== HexCer 43:4;O3 ==

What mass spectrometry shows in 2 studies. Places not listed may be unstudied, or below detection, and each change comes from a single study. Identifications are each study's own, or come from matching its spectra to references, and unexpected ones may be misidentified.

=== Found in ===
• superior frontal grey matter (Homo sapiens) [1 study]
• superior frontal white matter (Homo sapiens) [1 study]
• superior parietal grey matter (Homo sapiens) [1 study]
• superior parietal white matter (Homo sapiens) [1 study]
• brain (Mus musculus) [1 study]